**Mus musculus Dbr1 – Lariat debranching enzyme**

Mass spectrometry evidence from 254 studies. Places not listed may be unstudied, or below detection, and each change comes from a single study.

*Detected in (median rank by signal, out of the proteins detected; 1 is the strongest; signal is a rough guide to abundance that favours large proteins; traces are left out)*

reticulocytes [no. 690 of 2500 (1 study)]
γδT17 cells [no. 1400 of 6100 (1 study)]
bone marrow inflammatory monocytes [no. 1500 of 6700 (1 study)]
pluripotent stem cells [no. 2000 of 7000 (1 study)]
lymph node T cells [no. 2100 of 7000 (1 study)]
Th17 cells [no. 2000 of 6000 (1 study)]
BV-2 cells [no. 2100 of 6200 (3 studies, 2000 to 4200)]
B cells [no. 2100 of 6000 (3 studies, 1900 to 2300)]
Hepa 1-6 cells [no. 2100 of 6100 (2 studies, 1100 to 3200)]
CD4+ T cells [no. 2300 of 7100 (7 studies, 1500 to 2900)]
Th2 cells [no. 2400 of 7200 (2 studies, 2300 to 2400)]
leukemia stem cells [no. 2200 of 6100 (2 studies, 1600 to 2800)]
blood progenitor cells [no. 2600 of 8300 (1 study)]
small cell lung cancer cells [no. 2200 of 5700 (1 study)]
B16-F10 cells [no. 2500 of 7400 (1 study)]
CD8+ T cells [no. 2400 of 6800 (10 studies, middle half 2300 to 2700)]
MIN6 cells [no. 2800 of 8300 (1 study)]
spinal cord neural stem cells [no. 2200 of 5400 (1 study)]
activated splenocytes [no. 2200 of 5000 (1 study)]
NIH-3T3 cells [no. 2600 of 6800 (3 studies, 1400 to 2600)]
gastruloids [no. 2200 of 5000 (1 study)]
naive CD4+ T cells [no. 2000 of 4200 (2 studies, 1600 to 2400)]
blood myeloid cells [no. 2400 of 6000 (1 study)]
CGR8 cells [no. 2400 of 6000 (1 study)]
MutuDC cells [no. 2600 of 6400 (1 study)]
Ba/F3 cells [no. 2400 of 5300 (2 studies, 2300 to 2500)]
retina [no. 2700 of 6700 (4 studies, 1900 to 3400)]
embryonic stem cells [no. 2400 of 5000 (24 studies, middle half 2000 to 3000)]
spleen B cells [no. 2600 of 5900 (2 studies, 2300 to 2800)]
mammary tumor cells [no. 1700 of 2700 (1 study)]
preMegE bone marrow progenitors [no. 2200 of 4200 (1 study)]
spermatocytes [no. 2800 of 7000 (1 study)]
spinal cord macrophages [no. 3100 of 8400 (1 study)]
T cells [no. 2800 of 6800 (2 studies, 2700 to 2900)]
activated CD4+ T cells [no. 2300 of 4600 (2 studies, 2200 to 2500)]
microglia [no. 2900 of 7000 (5 studies, 2700 to 5200)]
spleen T cells [no. 2000 of 3300 (1 study)]
marginal zone B cells [no. 2500 of 4900 (1 study)]
splenic marginal zone B cells [no. 2500 of 4900 (1 study)]
IMG microglial cells [no. 3100 of 7700 (2 studies, 2700 to 3500)]
pancreatic cancer organoids [no. 2500 of 5100 (1 study)]
forebrain excitatory neurons [no. 2400 of 4700 (1 study)]
cytotoxic T cells [no. 2900 of 6600 (5 studies, 2800 to 3500)]
retinal progenitor cells [no. 2500 of 4700 (1 study)]
embryonic fibroblasts [no. 3000 of 6400 (17 studies, middle half 2400 to 3800)]
AML12 cells [no. 2800 of 5600 (2 studies, 2000 to 3600)]
BMA3.1A7 cells [no. 2800 of 5500 (1 study)]
activated B cells [no. 3300 of 7800 (2 studies, 3200 to 3400)]
cortical neurons (Mus musculus with West Nile virus) [no. 2600 of 4800 (1 study)]
neuroblastoma tumor [no. 3500 of 8200 (2 studies, 2800 to 4100)]
muscle stem cells [no. 2900 of 5900 (2 studies, 2600 to 3300)]
natural killer cells [no. 2600 of 4600 (2 studies, 2500 to 2700)]
kidney medullary cells [no. 2500 of 4200 (1 study)]
naive CD8+ T cells [no. 2700 of 4700 (2 studies, 1900 to 3500)]
pancreatic epithelial cells [no. 2900 of 5400 (1 study)]
embryonic cerebral cortex [no. 2900 of 5300 (1 study)]
embryo head [no. 3400 of 7400 (1 study)]
thymus [no. 3500 of 7800 (3 studies, 1200 to 3900)]
CLU177 cells [no. 2600 of 4100 (1 study)]
ovary [no. 3300 of 6900 (2 studies, 3300 to 3400)]
bone marrow [no. 3500 of 7600 (2 studies, 3000 to 4000)]
astrocytes [no. 3200 of 6100 (1 study)]
B16 cells [no. 3000 of 5600 (1 study)]
liver sinusoidal endothelial cells [no. 3300 of 6500 (1 study)]
AML cells [no. 3000 of 5600 (1 study)]
bone marrow pro/pre-B cells [no. 2600 of 4200 (1 study)]
posterior presomitic mesoderm [no. 3500 of 7400 (1 study)]
colon epithelial cells [no. 3400 of 6800 (3 studies, 2000 to 4300)]
LLC cells [no. 3000 of 5500 (1 study)]
MH22a cells [no. 3300 of 6300 (1 study)]
Pfa1 cells [no. 2600 of 4100 (1 study)]
liver endothelial cells [no. 2700 of 4100 (1 study)]
preCFU-E bone marrow progenitors [no. 2800 of 4400 (1 study)]
lung adenocarcinoma cells [no. 3100 of 5500 (1 study)]
pancreatic islets [no. 3600 of 7200 (4 studies, 2800 to 4200)]
anterior presomitic mesoderm [no. 3700 of 7500 (1 study)]
somites [no. 3700 of 7500 (1 study)]
fibroblasts [no. 3400 of 6400 (2 studies, 2700 to 4000)]
mIMCD-3 cells [no. 3000 of 5100 (2 studies, 2400 to 3600)]
lineage-negative bone marrow cells [no. 2700 of 4000 (1 study)]
spleen [no. 3800 of 7800 (8 studies, middle half 3400 to 4000)]
bEnd.3 cells [no. 3200 of 5300 (2 studies, 2800 to 3500)]
cerebral cortex [no. 3500 of 6500 (2 studies, 3300 to 3800)]
kidney [no. 3900 of 7700 (6 studies, 3000 to 6600)]
cancer-associated fibroblasts [no. 3300 of 5500 (1 study)]
cortical neurons [no. 3200 of 5200 (2 studies, 2700 to 3700)]
embryo [no. 3400 of 5700 (1 study)]
jejunum [no. 3900 of 7600 (2 studies, 2600 to 5200)]
peritoneal exudate cells [no. 3100 of 4700 (1 study)]
head [no. 3400 of 5800 (1 study)]
bone marrow monocytes [no. 3000 of 4200 (1 study)]
bone marrow-derived macrophages [no. 4100 of 7800 (3 studies, 3400 to 4800)]
colon [no. 4200 of 8200 (4 studies, 3000 to 6200)]
glomeruli [no. 4600 of 9700 (1 study)]
kidney glomerulus [no. 4300 of 8800 (1 study)]
Neuro-2a cells [no. 4000 of 7200 (2 studies, 3700 to 4300)]
forebrain [no. 4000 of 7600 (1 study)]
peritoneal mast cells [no. 3300 of 4700 (1 study)]
testis [no. 4400 of 8400 (3 studies, 4300 to 4600)]
thoracic aorta [no. 4200 of 7900 (1 study)]
round spermatids [no. 3700 of 6100 (2 studies, 3700 to 3800)]
Hoxb8 progenitor cells [no. 3300 of 4800 (1 study)]
preosteoclasts [no. 3600 of 5600 (1 study)]
LM3 cells [no. 3700 of 5800 (1 study)]
ML-1 cells [no. 4000 of 7000 (1 study)]
neocortex [no. 3500 of 5100 (1 study)]
forearm bone [no. 3900 of 6400 (1 study)]
cerebellum [no. 3900 of 6300 (4 studies, 3700 to 4800)]
E0771 cells [no. 3800 of 6000 (1 study)]
lung [no. 4200 of 7300 (6 studies, 3900 to 5200)]
glomerulus [no. 4200 of 7400 (2 studies, 3600 to 4800)]
femur [no. 3900 of 6200 (1 study)]
pericytes [no. 3500 of 5000 (1 study)]
brain [no. 4800 of 9400 (3 studies, 4700 to 6400)]
immortalized bone marrow-derived macrophages [no. 3500 of 5100 (3 studies, 2600 to 3900)]
hippocampus [no. 4300 of 7500 (2 studies, 4200 to 4300)]
RAW264.7 cells [no. 3800 of 5700 (2 studies, 3300 to 4300)]
liver [no. 4200 of 7200 (18 studies, middle half 3500 to 4600)]
pancreatic cancer cells [no. 4200 of 7100 (1 study)]
hematopoietic progenitor cells [no. 4200 of 6600 (1 study)]
pelvis [no. 4000 of 6100 (1 study)]
striatum [no. 4900 of 8800 (1 study)]
J774A.1 cells [no. 4000 of 5900 (1 study)]
primary myoblasts [no. 4000 of 6000 (1 study)]
hepatocytes [no. 4600 of 7700 (2 studies, 4100 to 5100)]
C2C12 cells [no. 4500 of 7200 (1 study)]
intestine [no. 4800 of 8000 (1 study)]
spermatogonia [no. 4600 of 7300 (1 study)]
N9 microglia [no. 4300 of 6300 (1 study)]
large intestine [no. 4700 of 7300 (1 study)]
cultured microglia [no. 4700 of 7000 (1 study)]
podocytes [no. 4900 of 7400 (1 study)]
stomach [no. 5300 of 8000 (2 studies)]

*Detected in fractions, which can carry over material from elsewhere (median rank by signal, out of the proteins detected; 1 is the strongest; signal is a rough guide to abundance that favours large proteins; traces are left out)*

embryonic stem cells, chromatin [no. 1500 of 5700 (2 studies, 1000 to 1900)]

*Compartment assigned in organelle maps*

cytoplasm (UniProt gives nucleus) [liver]

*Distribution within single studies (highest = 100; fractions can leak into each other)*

thymus 100, spleen 33
microglia 100, BV-2 cells 34, cultured microglia 19
fractions of neural stem cells: cytosol 100, whole 56, nucleus 15

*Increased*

cerebellum of 2.5-month-old mice; APP/PS1 transgenic vs wild type: 2× (n=4)
mouse embryonic fibroblasts and early iPSC colonies during reprogramming with Yamanaka factors; day 3 vs day 0 of reprogramming, CYLD-deficient: 1.7× (n=3)
mouse oocytes and preimplantation embryos; late 2-cell embryo vs late 1-cell embryo: quantified only in late 2-cell (n=3)

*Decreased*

primary B cells from mouse lymph nodes; activated vs naive: 1.7× (n=3)
cytoplasmic fraction of bone marrow cells from INR leukemic mice co-cultured with bone marrow endothelial cells; Compound 27 Elovl1 inhibitor (5 days) vs vehicle: 1.5× (n=3)
EpCAM+ colonic epithelial cells sorted from distal colon of C57BL/6 mice; wild-type C. rodentium-attached cells (6 dpi) vs uninfected: 1.4× (n=3)
EpCAM+ colonic epithelial cells sorted from distal colon of C57BL/6 mice; CRM12 C. rodentium-attached cells (6 dpi) vs uninfected: 1.6× (n=3)
mouse embryonic fibroblasts and early iPSC colonies during reprogramming with Yamanaka factors; CYLD-deficient vs wild-type, day 4 of reprogramming: 1.6× (n=3)
medium conditioned for 24 h by gonadal white adipose tissue adipocytes from high-fat-diet-fed mice; medium from Atg7 knockout adipocytes vs medium from wild type adipocytes, both on high-fat diet: 2.3× (n=4)
kidney of C57BL/6J mice; 4 weeks vs 1 week of age: 1.6× (n=10)
quiescent primary lung fibroblasts from mice, grown to confluence in culture; 32 °C vs 37 °C, both in 350 mOsm/l medium: 1.5× (n=2)
mouse macrophages in culture; Neisseria OMVs (50 µg/mL, 24 h) vs PBS: 2.2× (n=3)
cultured primary mouse mast cells; IgE and IL-4 vs untreated: 2.1× (n=4)
cultured primary mouse mast cells; IgE and IL-33 vs untreated: 1.5× (n=4)
cultured primary mouse mast cells; IL-4 and IL-33 vs untreated: 1.8× (n=4)
cultured primary mouse mast cells; IgE, IL-4 and IL-33 vs untreated: 1.8× (n=4)
mouse NIH-3T3 fibroblasts; valinomycin with oleic acid vs valinomycin alone: quantified only in Valinomycin (n=3)
oocytes isolated from mouse ovaries; postnatal day 5 vs day 2: 2.8× (n=6)
oocytes isolated from mouse ovaries; postnatal day 15 vs day 10: 3.3× (n=6)
pancreatic islets of female mice; beta-cell Vps41 knockout vs floxed control: 1.9× (n=3)

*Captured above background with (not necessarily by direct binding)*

streptavidin pull-downs with biotinylated RNA oligonucleotides from lysate of mouse NSC-34 cells; Biotin-pd7SK pull-down vs scrambled Biotin-scr control: quantified only in 7SK pull-down (n=3)

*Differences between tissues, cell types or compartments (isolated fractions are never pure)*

mouse neural stem cells; nucleus vs whole cell input: 3.6× lower (n=4)
mouse neural stem cells; nucleus vs cytosol: 6.4× lower (n=4)
Mus musculus; preCFU-E vs preMegE, both wild type: 1.7× lower (n=3)
Mus musculus; thymus vs spleen: 2× higher (n=3)

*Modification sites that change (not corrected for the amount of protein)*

S28 phosphorylation (Q923B1): mouse 3T3-L1 adipocytes differentiated in culture; dexamethasone vs untreated, both insulin-stimulated: 1.7× higher (n=4)
S489 phosphorylation (Q923B1): mouse Ba/F3 pro-B cells expressing JAK2; EPO vs untreated, wild-type JAK2: 2.1× lower (n=4)
S489 phosphorylation (Q923B1): mouse Ba/F3 pro-B cells expressing JAK2; ruxolitinib and EPO vs EPO alone, wild-type JAK2: 4.3× higher (n=4)
S489 phosphorylation (UID91934): mouse IB10 embryonic stem cells; 1 Gy X-rays vs unirradiated, 5 min after irradiation: 1.6× higher (n=6)
S489 phosphorylation (UID91934): mouse IB10 embryonic stem cells; 0.1 Gy X-rays vs unirradiated, 24 h after irradiation: 2.2× higher (n=6)
S489 phosphorylation (UID91934): Xrcc5 (Ku80) knockout mouse IB10 embryonic stem cells; 1 Gy X-rays vs unirradiated, 4 h after irradiation, in Xrcc5 (Ku80) knockout cells: 2.3× lower (n=4)
S491 phosphorylation (Q923B1): mouse Ba/F3 pro-B cells expressing JAK2; EPO vs untreated, wild-type JAK2: 2.2× lower (n=4)
S491 phosphorylation (Q923B1): mouse Ba/F3 pro-B cells expressing JAK2; ruxolitinib and EPO vs EPO alone, wild-type JAK2: 3.1× higher (n=4)
S491 phosphorylation (Q923B1): mouse Ba/F3 cells expressing FLT3-ITD with the insertion in the juxtamembrane domain; quizartinib (24 h) vs untreated: 1.5× higher (n=4)
S491 phosphorylation (UID91935): mouse IB10 embryonic stem cells; 0.1 Gy X-rays vs unirradiated, 24 h after irradiation: 1.9× higher (n=6)
S491 phosphorylation (UID91935): Xrcc5 (Ku80) knockout mouse IB10 embryonic stem cells; 1 Gy X-rays vs unirradiated, 4 h after irradiation, in Xrcc5 (Ku80) knockout cells: 2.4× lower (n=4)
S491 phosphorylation (Q923B1): hippocampus of adult male C57BL/6N mice; pilocarpine-induced status epilepticus vs mock treatment, both 4 h after, diazepam given to both: 1.3× lower (n=4)
S494 phosphorylation (Q923B1): mouse 3T3-L1 adipocytes differentiated in culture; insulin (100 nM, 10 min) vs no insulin, in dexamethasone-treated cells: 3.7× lower (n=4)
S505 phosphorylation (Q923B1): mouse Ba/F3 pro-B cells expressing JAK2; JAK2 V617F vs wild-type JAK2, both untreated: 2.9× lower (n=4)
S505 phosphorylation (Q923B1): mouse Ba/F3 pro-B cells expressing JAK2; EPO vs untreated, wild-type JAK2: 2.2× lower (n=4)
S505 phosphorylation (Q923B1): quiescent primary lung fibroblasts from mice, grown to confluence in culture; 32 °C vs 37 °C, both in 350 mOsm/l medium: 1.7× lower (n=2)
S505 phosphorylation (Q923B1): mouse NIH3T3 cell clones stably expressing human Erk1; BVD-523 vs no inhibitor, wild-type Erk1, day 3: 2.7× higher (n=3)
S520 phosphorylation (Q923B1): mouse 3T3-L1 adipocytes differentiated in culture; insulin (100 nM, 10 min) vs no insulin, in antimycin A-treated cells: 1.6× higher (n=4)
S520 phosphorylation (Q923B1): mouse 3T3-L1 adipocytes differentiated in culture; chronic insulin vs untreated, both insulin-stimulated: 2× lower (n=4)
S520 phosphorylation (Q923B1): ULK1/ULK2 double knockout mouse embryonic fibroblasts; HBSS starvation (1 h) vs fed DMEM, in ULK1-re-expressing cells: 1.5× higher (n=5)
S520 phosphorylation (Q923B1): hippocampus of adult male C57BL/6N mice; pilocarpine-induced status epilepticus vs mock treatment, both 4 h after, diazepam given to both: 1.9× higher (n=4)
S520 phosphorylation (Q923B1): quiescent primary lung fibroblasts from mice, grown to confluence in culture; 32 °C vs 37 °C, both in 350 mOsm/l medium: 1.8× lower (n=2)